Arabidopsis thaliana EPSIN1 (Clathrin interactor EPSIN 1)

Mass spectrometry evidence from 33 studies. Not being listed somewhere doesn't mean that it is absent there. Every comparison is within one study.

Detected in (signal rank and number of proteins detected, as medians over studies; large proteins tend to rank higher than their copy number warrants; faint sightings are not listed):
* cell suspension culture [#540 of 4800 (1 study)]
* cultured cells [#1600 of 4700 (2 studies, 810 to 2400)]
* leaf [#1300 of 3000 (3 studies, 960 to 2700)]
* mature pollen [#1700 of 3700 (1 study)]
* seedling [#2000 of 5000 (12 studies, middle half 1500 to 2500)]
* shoot [#2300 of 4100 (2 studies, 2200 to 2400)]
* root [#3100 of 6200 (4 studies, 2200 to 4200)]
* seed [#3500 of 7800 (1 study)]
* whole plant [#2700 of 4600 (5 studies, 1900 to 3200)]
* leaf epidermis [#2400 of 3700 (1 study)]

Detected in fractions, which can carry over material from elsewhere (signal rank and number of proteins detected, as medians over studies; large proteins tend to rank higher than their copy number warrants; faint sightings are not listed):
* cultured cells, clathrin-coated vesicles [#8 of 3400 (1 study)]
* cell suspension culture, soluble fraction [#700 of 6000 (1 study)]

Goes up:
* 6-day-old Arabidopsis thaliana gun1-102 mutant seedlings | lincomycin vs untreated, in gun1-102 mutant | 1.6x (n=3)

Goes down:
* whole seedlings of Arabidopsis thaliana Col-0 grown 3 days in the dark | 48 h white light vs 0 h (etiolated) | 1.6x (n=3)
* Arabidopsis thaliana Col-0 plants | carbon starvation vs control with carbon | 1.8x (n=4)
* Arabidopsis thaliana Col-0 plants | nitrogen starvation vs control with nitrogen | 1.6x (n=4)
* Arabidopsis thaliana plants | carbon starvation vs control with carbon, in atg5 knockout | 1.8x (n=4)
* Arabidopsis thaliana plants | carbon starvation vs control with carbon, in atg7 knockout | 1.8x (n=4)
* Arabidopsis thaliana plants | carbon starvation vs control with carbon, in atg8 nine-gene mutant | 2.7x (n=4)

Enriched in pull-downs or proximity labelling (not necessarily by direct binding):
* transgenic Arabidopsis thaliana seedlings expressing TurboID fusions, grown 16 days on 14N or 15N medium | BIN2-YFP-TurboID vs YFP-YFP-TurboID proximity labeling | 6.8x (n=2)